**FBXW10, F-box/WD repeat-containing protein 10 in Homo sapiens**

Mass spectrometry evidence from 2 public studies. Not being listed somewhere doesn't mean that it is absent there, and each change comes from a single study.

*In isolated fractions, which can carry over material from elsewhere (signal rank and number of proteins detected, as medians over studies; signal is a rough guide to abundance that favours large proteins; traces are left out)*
  HF-TERT fibroblasts, cell surface (Homo sapiens with human cytomegalovirus) [no. 400 of 1700 (1 study)]

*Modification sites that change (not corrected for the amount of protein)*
  S964 phosphorylation (Q5XX13): SCF (30 min) vs untreated [human skin-derived mast cells cultured from skin]: 2.2x lower (n=3)
  S964 phosphorylation (Q5XX13): SCF (30 min) vs untreated [human skin-derived mast cells cultured from foreskin tissue]: 2.2x lower (n=3)